SPTBN2 (Spectrin beta chain), Sus scrofa

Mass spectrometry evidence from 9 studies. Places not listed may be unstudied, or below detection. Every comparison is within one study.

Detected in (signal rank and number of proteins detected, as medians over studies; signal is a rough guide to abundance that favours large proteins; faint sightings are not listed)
- caudate nucleus [rank 210 of 5100 (1 study)]
- cerebral cortex [rank 210 of 4600 (1 study)]
- cecum [rank 490 of 3500 (1 study)]
- ileum [rank 650 of 3300 (1 study)]
- peripheral blood mononuclear cells [rank 630 of 2800 (1 study)]
- anterior pituitary cells [rank 1000 of 6400 (1 study)]
- jejunum [rank 860 of 3500 (1 study)]
- IPEC-J2 cells [rank 690 of 2000 (1 study)]
- pituitary gland [rank 1200 of 6400 (1 study)]
- stomach pylorus [rank 890 of 3000 (1 study)]
- duodenum [rank 1000 of 3500 (1 study)]
- kidney [rank 1000 of 3300 (1 study)]
- proximal colon [rank 1200 of 3500 (1 study)]
- distal colon [rank 1300 of 3200 (1 study)]
- pancreatic ductal organoids [rank 2300 of 8300 (1 study)]
- IPEC-J2 cells (Sus scrofa with Salmonella enterica) [rank 1200 of 2100 (1 study)]
- stomach fundus [rank 1500 of 2400 (1 study)]
- endometrium [rank 2700 of 5100 (1 study)]